## Culture medium metabolites of human BT-474 breast cancer cells after 24 h of 40 µM rotenone

BT-474 is a HER2-amplified, oestrogen-receptor-positive human breast carcinoma cell line. The cells were grown in RPMI-1640 with dialysed serum and exposed to rotenone, a classic inhibitor of mitochondrial respiratory Complex I, or to DMSO alone for 24 h. The spent medium was then extracted with methanol, so differences reflect what the cells took up from or released into it. The experiment serves as a reference for the metabolic signature of Complex I inhibition.

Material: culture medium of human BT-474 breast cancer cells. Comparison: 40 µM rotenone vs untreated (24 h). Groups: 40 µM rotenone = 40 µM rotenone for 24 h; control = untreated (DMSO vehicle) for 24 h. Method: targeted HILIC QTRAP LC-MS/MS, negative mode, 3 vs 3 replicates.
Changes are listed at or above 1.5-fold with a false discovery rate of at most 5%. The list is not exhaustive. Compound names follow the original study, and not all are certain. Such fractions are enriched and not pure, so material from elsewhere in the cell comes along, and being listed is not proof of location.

Of 74 compounds tested, 4 were higher and 6 lower in “40 µM rotenone” than in “control”.

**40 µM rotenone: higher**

| compound | fold change | same direction in |
| --- | --- | --- |
| 4-Aminobenzoic acid | 19× | 3/3 |
| Taurine | 2.6× | 3/3 |
| Lactic acid | 2.4× | 3/3 |
| Malic acid | 1.6× | 3/3 |

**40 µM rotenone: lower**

| metabolite | fold change | same direction in |
| --- | --- | --- |
| Pyruvic acid | 2.4× | 3/3 |
| 2-Oxoglutaric acid | 2.1× | 3/3 |
| Butyric acid | 2.1× | 3/3 |
| Uric acid | 1.6× | 3/3 |
| Urea | 1.6× | 3/3 |
| Ornithine | 1.6× | 3/3 |

Lactic acid rises 2.4-fold while pyruvic acid falls 2.4-fold, the pattern expected when cells lose oxidative NADH recycling and lean on glycolysis with lactate export. 2-Oxoglutaric acid, a TCA-cycle intermediate, is also lower. The strong rise in 4-aminobenzoic acid involves a vitamin-like component of RPMI-1640, so it likely reflects reduced cellular use or modification of this medium constituent rather than synthesis by the cells.